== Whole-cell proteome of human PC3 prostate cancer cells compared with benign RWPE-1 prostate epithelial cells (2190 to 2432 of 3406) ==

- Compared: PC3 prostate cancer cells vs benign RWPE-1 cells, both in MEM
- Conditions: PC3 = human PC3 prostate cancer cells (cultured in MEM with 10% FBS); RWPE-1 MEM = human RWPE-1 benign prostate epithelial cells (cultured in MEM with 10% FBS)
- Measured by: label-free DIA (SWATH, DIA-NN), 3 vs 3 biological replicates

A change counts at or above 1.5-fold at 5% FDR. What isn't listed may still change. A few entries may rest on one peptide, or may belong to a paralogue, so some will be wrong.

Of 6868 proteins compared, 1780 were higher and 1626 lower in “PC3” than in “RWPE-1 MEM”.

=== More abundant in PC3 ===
- CAB39L (Calcium-binding protein 39-like)  2-fold
- DEGS1 (Sphingolipid delta(4)-desaturase DES1)  2-fold
- RELA (Transcription factor p65)  2-fold
- LPP (Lipoma-preferred partner)  2-fold
- TFB1M (Dimethyladenosine transferase 1, mitochondrial)  2-fold
- SEC14L2 (SEC14-like protein 2)  2-fold
- TRIP13 (Pachytene checkpoint protein 2 homolog)  2-fold
- HERC2 (E3 ubiquitin-protein ligase HERC2)  2-fold
- PIP4K2A (Phosphatidylinositol 5-phosphate 4-kinase type-2 alpha)  2-fold
- UBP1 (Upstream-binding protein 1)  2-fold
- VPS51 (Vacuolar protein sorting-associated protein 51 homolog)  2-fold
- PFN1 (Profilin-1)  2-fold
- GALK1 (Galactokinase)  2-fold
- KLHL22 (Kelch-like protein 22)  2-fold
- MYO9B (Unconventional myosin-IXb)  2-fold
- TRAPPC10 (Trafficking protein particle complex subunit 10)  2-fold
- NUF2 (Kinetochore protein Nuf2)  2-fold
- CHMP2B (Charged multivesicular body protein 2b)  2-fold
- USP4 (Ubiquitin carboxyl-terminal hydrolase 4)  2-fold
- HDHD2 (Haloacid dehalogenase-like hydrolase domain-containing protein 2)  2-fold
- MDP1 (Magnesium-dependent phosphatase 1)  2-fold
- CYBC1 (Cytochrome b-245 chaperone 1)  2-fold
- TRIM65 (E3 ubiquitin-protein ligase TRIM65)  2-fold
- NME2P1 (Putative nucleoside diphosphate kinase)  2-fold
- BET1 (BET1 homolog)  2-fold
- LRPAP1 (Alpha-2-macroglobulin receptor-associated protein)  2-fold
- PTK2 (Focal adhesion kinase 1)  2-fold
- TMEM104 (Transmembrane protein 104)  2-fold
- DUSP3 (Dual specificity protein phosphatase 3)  2-fold
- ALAD (Delta-aminolevulinic acid dehydratase)  2-fold
- HMGA1 (High mobility group protein HMG-I/HMG-Y)  2-fold
- TWF1 (Twinfilin-1)  2-fold
- USP11 (Ubiquitin carboxyl-terminal hydrolase 11)  2-fold
- PDLIM7 (PDZ and LIM domain protein 7)  2-fold
- SPTLC2 (Serine palmitoyltransferase 2)  2-fold
- TPD52 (Tumor protein D52)  2-fold
- NEDD1 (Protein NEDD1)  2-fold
- VPS33A (Vacuolar protein sorting-associated protein 33A)  2-fold
- ARHGEF37 (Rho guanine nucleotide exchange factor 37)  2-fold
- AGO1 (Protein argonaute-1)  2-fold
- RASA1 (Ras GTPase-activating protein 1)  2-fold
- RPAP1 (RNA polymerase II-associated protein 1)  2-fold
- TAP1 (Antigen peptide transporter 1)  2-fold
- NARS2 (Asparaginyl-tRNA synthetase)  2-fold
- POGK (Pogo transposable element with KRAB domain)  2-fold
- METTL26 (Methyltransferase-like 26)  2-fold
- RBM15B (Putative RNA-binding protein 15B)  2-fold
- MB (Myoglobin)  2-fold
- TECPR2 (Tectonin beta-propeller repeat-containing protein 2)  2-fold
- RANBP6 (Ran-binding protein 6)  2-fold
- SNAP29 (Synaptosomal-associated protein 29)  2-fold
- ADSL (Adenylosuccinate lyase)  2-fold
- MGRN1 (E3 ubiquitin-protein ligase MGRN1)  2-fold
- DCAF16 (DDB1- and CUL4-associated factor 16)  2-fold
- UGDH (UDP-glucose 6-dehydrogenase)  2-fold
- DYNC2H1 (Cytoplasmic dynein 2 heavy chain 1)  2-fold
- YIPF6 (Protein YIPF6)  2-fold
- SPATS2L (SPATS2-like protein)  2-fold
- WDR7 (WD repeat-containing protein 7)  2-fold
- EIF2D (Eukaryotic translation initiation factor 2D)  2-fold
- IP6K1 (Inositol hexakisphosphate kinase 1)  2-fold
- TNPO2 (Transportin-2)  2-fold
- LRRC47 (Leucine-rich repeat-containing protein 47)  2-fold
- XYLT2 (Xylosyltransferase 2)  2-fold
- APP (Amyloid-beta precursor protein)  2-fold
- PGK2 (Phosphoglycerate kinase 2)  2-fold
- PIK3C2B (Phosphatidylinositol 4-phosphate 3-kinase C2 domain-containing subunit beta)  2-fold
- ZFTRAF1 (Zinc finger TRAF-type-containing protein 1)  2-fold
- BNIP3L (BCL2/adenovirus E1B 19 kDa protein-interacting protein 3-like)  2-fold
- EDEM3 (ER degradation-enhancing alpha-mannosidase-like protein 3)  2-fold
- ZFAND1 (AN1-type zinc finger protein 1)  2-fold
- SNAP47 (Synaptosomal-associated protein 47)  2-fold
- CHPF (Chondroitin sulfate synthase 2)  2-fold
- PPP1R12C (Protein phosphatase 1 regulatory subunit 12C)  2-fold
- DAG1 (Dystroglycan 1)  2-fold
- ZFPL1 (Zinc finger protein-like 1)  2-fold
- PTCD2 (Pentatricopeptide repeat-containing protein 2, mitochondrial)  2-fold
- CDC20 (Cell division cycle protein 20 homolog)  1.9-fold
- RILPL1 (RILP-like protein 1)  1.9-fold
- ARFGEF1 (Brefeldin A-inhibited guanine nucleotide-exchange protein 1)  1.9-fold
- PRKCD (Protein kinase C delta type)  1.9-fold
- PRDX6 (Peroxiredoxin-6)  1.9-fold
- EHD4 (EH domain-containing protein 4)  1.9-fold
- MIA3 (Transport and Golgi organization protein 1 homolog)  1.9-fold
- PDXK (Pyridoxal kinase)  1.9-fold
- KIFC3 (Kinesin-like protein KIFC3)  1.9-fold
- HIBADH (3-hydroxyisobutyrate dehydrogenase, mitochondrial)  1.9-fold
- ORMDL3 (ORM1-like protein 3)  1.9-fold
- GCN1 (Stalled ribosome sensor GCN1)  1.9-fold
- PRKAB1 (5'-AMP-activated protein kinase subunit beta-1)  1.9-fold
- ADIRF (Adipogenesis regulatory factor)  1.9-fold
- SPRYD3 (SPRY domain-containing protein 3)  1.9-fold
- SUOX (Sulfite oxidase, mitochondrial)  1.9-fold
- CCNY (Cyclin-Y)  1.9-fold
- VPS52 (Vacuolar protein sorting-associated protein 52 homolog)  1.9-fold
- CARM1 (Histone-arginine methyltransferase CARM1)  1.9-fold
- MAGED4 (Melanoma-associated antigen D4)  1.9-fold
- MRPS12 (Small ribosomal subunit protein uS12m)  1.9-fold
- CDK1 (Cyclin-dependent kinase 1)  1.9-fold
- HPRT1 (Hypoxanthine-guanine phosphoribosyltransferase)  1.9-fold
- RPS6KB1 (Ribosomal protein S6 kinase beta-1)  1.9-fold
- KNSTRN (Small kinetochore-associated protein)  1.9-fold
- CHMP4C (Charged multivesicular body protein 4c)  1.9-fold
- SDSL (Serine dehydratase-like)  1.9-fold
- YKT6 (Synaptobrevin homolog YKT6)  1.9-fold
- NIPA1 (Magnesium transporter NIPA1)  1.9-fold
- IPO7 (Importin-7)  1.9-fold
- GOLM2 (Protein GOLM2)  1.9-fold
- WDR47 (WD repeat-containing protein 47)  1.9-fold
- ERGIC3 (Endoplasmic reticulum-Golgi intermediate compartment protein 3)  1.9-fold
- MACROD1 (ADP-ribose glycohydrolase MACROD1)  1.9-fold
- TRIM59 (Tripartite motif-containing protein 59)  1.9-fold
- TRMU (Mitochondrial tRNA-specific 2-thiouridylase 1)  1.9-fold
- PSPH (Phosphoserine phosphatase)  1.9-fold
- PBDC1 (Protein PBDC1)  1.9-fold
- TTC38 (Tetratricopeptide repeat protein 38)  1.9-fold
- SYNJ1 (Synaptojanin-1)  1.9-fold
- VPS50 (Syndetin)  1.9-fold
- CDK19 (Cyclin-dependent kinase 19)  1.9-fold
- PIK3C2A (Phosphatidylinositol 4-phosphate 3-kinase C2 domain-containing subunit alpha)  1.9-fold
- RAB1B (Ras-related protein Rab-1B)  1.9-fold
- KCNAB2 (Voltage-gated potassium channel subunit beta-2)  1.9-fold

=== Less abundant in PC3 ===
- AK2 (Adenylate kinase 2, mitochondrial)  1.8-fold
- UBQLN1 (Ubiquilin-1)  1.8-fold
- ZFC3H1 (Zinc finger C3H1 domain-containing protein)  1.8-fold
- SH3GL1 (Endophilin-A2)  1.8-fold
- BCAT2 (Branched-chain-amino-acid aminotransferase, mitochondrial)  1.8-fold
- WDR5 (WD repeat-containing protein 5)  1.8-fold
- PPCDC (Phosphopantothenoylcysteine decarboxylase)  1.8-fold
- AIF1L (Allograft inflammatory factor 1-like)  1.8-fold
- DNM1L (Dynamin-1-like protein)  1.8-fold
- PDE6C (Cone cGMP-specific 3',5'-cyclic phosphodiesterase subunit alpha')  1.8-fold
- SRSF7 (Serine/arginine-rich splicing factor 7)  1.8-fold
- COX7C (Cytochrome c oxidase subunit 7C, mitochondrial)  1.8-fold
- PEDS1 (Plasmanylethanolamine desaturase 1)  1.8-fold
- MCM7 (DNA replication licensing factor MCM7)  1.8-fold
- PRKD1 (Serine/threonine-protein kinase D1)  1.8-fold
- TRAP1 (Heat shock protein 75 kDa, mitochondrial)  1.8-fold
- PTPRF (Receptor-type tyrosine-protein phosphatase F)  1.8-fold
- SH3GLB2 (Endophilin-B2)  1.8-fold
- BOLA1 (BolA-like protein 1)  1.8-fold
- RIMOC1 (RAB7A-interacting MON1-CCZ1 complex subunit 1)  1.8-fold
- CHCHD6 (MICOS complex subunit MIC25)  1.8-fold
- HNRNPA2B1 (Heterogeneous nuclear ribonucleoproteins A2/B1)  1.8-fold
- SLC25A15 (Mitochondrial ornithine transporter 1)  1.8-fold
- GEMIN6 (Gem-associated protein 6)  1.8-fold
- PDLIM2 (PDZ and LIM domain protein 2)  1.8-fold
- UTP4 (U3 small nucleolar RNA-associated protein 4 homolog)  1.8-fold
- PTGES2 (Prostaglandin E synthase 2)  1.8-fold
- DCTPP1 (dCTP pyrophosphatase 1)  1.8-fold
- CCNK (Cyclin-K)  1.8-fold
- UTP15 (U3 small nucleolar RNA-associated protein 15 homolog)  1.8-fold
- ARID1B (AT-rich interactive domain-containing protein 1B)  1.8-fold
- MAP1LC3A (Microtubule-associated protein 1 light chain 3 alpha)  1.8-fold
- APOBEC3B (DNA dC->dU-editing enzyme APOBEC-3B)  1.8-fold
- ISCA1 (Iron-sulfur cluster assembly 1 homolog, mitochondrial)  1.8-fold
- STK39 (STE20/SPS1-related proline-alanine-rich protein kinase)  1.8-fold
- PABPC4 (Polyadenylate-binding protein 4)  1.8-fold
- PTMS (Parathymosin)  1.8-fold
- RPL36A (Large ribosomal subunit protein eL42)  1.8-fold
- UGCG (Ceramide glucosyltransferase)  1.8-fold
- DCTN3 (Dynactin subunit 3)  1.8-fold
- GGCT (Gamma-glutamylcyclotransferase)  1.8-fold
- TOMM22 (Mitochondrial import receptor subunit TOM22 homolog)  1.8-fold
- PDHX (Pyruvate dehydrogenase protein X component, mitochondrial)  1.8-fold
- NGDN (Neuroguidin)  1.8-fold
- SREK1 (Splicing regulatory glutamine/lysine-rich protein 1)  1.8-fold
- CYB5B (Cytochrome b5 type B)  1.8-fold
- ERLIN1 (Erlin-1)  1.7-fold
- RMI2 (RecQ-mediated genome instability protein 2)  1.7-fold
- ARRDC1 (Arrestin domain-containing protein 1)  1.7-fold
- CROCC (Rootletin)  1.7-fold
- AP4B1 (AP-4 complex subunit beta-1)  1.7-fold
- LMNB2 (Lamin-B2)  1.7-fold
- RARS1 (Arginine--tRNA ligase, cytoplasmic)  1.7-fold
- SQLE (Squalene monooxygenase)  1.7-fold
- NACA (Nascent polypeptide-associated complex subunit alpha, muscle-specific form)  1.7-fold
- PCNP (PEST proteolytic signal-containing nuclear protein)  1.7-fold
- GPR107 (Protein GPR107)  1.7-fold
- SNRPC (U1 small nuclear ribonucleoprotein C)  1.7-fold
- SARNP (SAP domain-containing ribonucleoprotein)  1.7-fold
- FNBP4 (Formin-binding protein 4)  1.7-fold
- FASTKD3 (FAST kinase domain-containing protein 3, mitochondrial)  1.7-fold
- EEF1D (Elongation factor 1-delta)  1.7-fold
- PCCA (Propionyl-CoA carboxylase alpha chain, mitochondrial)  1.7-fold
- CELF3 (CUGBP Elav-like family member 3)  1.7-fold
- NELFB (Negative elongation factor B)  1.7-fold
- ATP5F1E/ATP5F1EP2 (ATP synthase F(1) complex subunit epsilon, mitochondrial)  1.7-fold
- MOCS3 (Adenylyltransferase and sulfurtransferase MOCS3)  1.7-fold
- PIGS (GPI-anchor transamidase component PIGS)  1.7-fold
- LENG8 (Leukocyte receptor cluster member 8)  1.7-fold
- TRA2B (Transformer-2 protein homolog beta)  1.7-fold
- TLE3 (Transducin-like enhancer protein 3)  1.7-fold
- HNRNPU (Heterogeneous nuclear ribonucleoprotein U)  1.7-fold
- SNX5 (Sorting nexin-5)  1.7-fold
- ETFB (Electron transfer flavoprotein subunit beta)  1.7-fold
- CYTH3 (Cytohesin-3)  1.7-fold
- WDR18 (WD repeat-containing protein 18)  1.7-fold
- CYB5R1 (NADH-cytochrome b5 reductase 1)  1.7-fold
- THOC7 (THO complex subunit 7)  1.7-fold
- HSPA4 (Heat shock 70 kDa protein 4)  1.7-fold
- SDC1 (Syndecan-1)  1.7-fold
- CEBPZ (CCAAT/enhancer-binding protein zeta)  1.7-fold
- BACC1 (BPTF-associated chromatin complex component 1)  1.7-fold
- CHRAC1 (Chromatin accessibility complex protein 1)  1.7-fold
- HNRNPA3 (Heterogeneous nuclear ribonucleoprotein A3)  1.7-fold
- OGA (Protein O-GlcNAcase)  1.7-fold
- NOP58 (Nucleolar protein 58)  1.7-fold
- APEX1 (DNA repair nuclease/redox regulator APEX1)  1.7-fold
- B3GNT2 (N-acetyllactosaminide beta-1,3-N-acetylglucosaminyltransferase 2)  1.7-fold
- CCAR1 (Cell division cycle and apoptosis regulator protein 1)  1.7-fold
- PHF8 (Histone lysine demethylase PHF8)  1.7-fold
- SMC5 (Structural maintenance of chromosomes protein 5)  1.7-fold
- LSM14A (Protein LSM14 homolog A)  1.7-fold
- GOT2 (Aspartate aminotransferase, mitochondrial)  1.7-fold
- KCT2 (Keratinocyte-associated transmembrane protein 2)  1.7-fold
- CORO2A (Coronin-2A)  1.7-fold
- STX17 (Syntaxin-17)  1.7-fold
- SERBP1 (SERPINE1 mRNA-binding protein 1)  1.7-fold
- AIMP2 (Aminoacyl tRNA synthase complex-interacting multifunctional protein 2)  1.7-fold
- CSTF1 (Cleavage stimulation factor subunit 1)  1.7-fold
- NELFE (Negative elongation factor E)  1.7-fold
- FKBP15 (FK506-binding protein 15)  1.7-fold
- AARSD1 (Alanyl-tRNA editing protein Aarsd1)  1.7-fold
- EIF6 (Eukaryotic translation initiation factor 6)  1.7-fold
- COX6C (Cytochrome c oxidase subunit 6C)  1.7-fold
- RAD21 (Double-strand-break repair protein rad21 homolog)  1.7-fold
- ACSL3 (Fatty acid CoA ligase Acsl3)  1.7-fold
- ATP5PD (ATP synthase peripheral stalk subunit d, mitochondrial)  1.7-fold
- DNAJC7 (DnaJ homolog subfamily C member 7)  1.7-fold
- C6orf89 (Bombesin receptor-activated protein C6orf89)  1.7-fold
- RFC1 (Replication factor C subunit 1)  1.7-fold
- TMCO1 (Calcium load-activated calcium channel)  1.7-fold
- MKI67 (Proliferation marker protein Ki-67)  1.7-fold
- RND3 (Rho-related GTP-binding protein RhoE)  1.7-fold
- STAM (Signal transducing adapter molecule 1)  1.7-fold
- DBI (Acyl-CoA-binding protein)  1.7-fold
- CNNM2 (Metal transporter CNNM2)  1.7-fold
- SAMD9 (Sterile alpha motif domain-containing protein 9)  1.7-fold
- LRSAM1 (E3 ubiquitin-protein ligase LRSAM1)  1.7-fold
- NAA16 (N-alpha-acetyltransferase 16, NatA auxiliary subunit)  1.7-fold
- UBLCP1 (Ubiquitin-like domain-containing CTD phosphatase 1)  1.7-fold
- GOSR1 (Golgi SNAP receptor complex member 1)  1.7-fold